## Interactors of BRCA1 C61G versus wild-type BRCA1 in etoposide-treated human MDA-MB-231 cells

FLAG-tagged wild-type BRCA1 or the C61G variant was pulled down from MDA-MB-231 breast cancer cells treated with the topoisomerase II poison etoposide, which causes DNA double-strand breaks. C61G changes a zinc-coordinating cysteine in the N-terminal RING domain, abolishing BRCA1's ubiquitin ligase activity. This RING domain also mediates BRCA1's heterodimer with BARD1. Unexpectedly for a RING mutation, the clearest losses here were of partners that bind the C-terminal BRCT domains.

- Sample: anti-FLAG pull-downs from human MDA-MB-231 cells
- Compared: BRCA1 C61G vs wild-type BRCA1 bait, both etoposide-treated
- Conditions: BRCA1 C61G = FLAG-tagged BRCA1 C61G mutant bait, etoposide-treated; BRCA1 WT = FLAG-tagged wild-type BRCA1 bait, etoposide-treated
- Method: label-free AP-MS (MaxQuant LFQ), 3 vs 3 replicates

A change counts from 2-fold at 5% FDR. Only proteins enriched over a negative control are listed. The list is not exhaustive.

Of 1247 proteins compared, none was higher and 4 lower in “BRCA1 C61G” than in “BRCA1 WT”.

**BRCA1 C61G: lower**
gene,protein id,factor,same direction in
UIMC1,Q96RL1,27-fold,2/2
ABRAXAS1,Q6UWZ7,13-fold,2/2
BABAM2,Q9NXR7,7-fold,2/2
BRCC3,P46736,4-fold,2/2

The four BRCA1-A complex subunits, which dock on the C-terminal BRCT domains, were 4- to 27-fold lower with the C61G bait, RAP80 most of all. BARD1 did not pass the test for a drop. Differences in bait expression were not ruled out.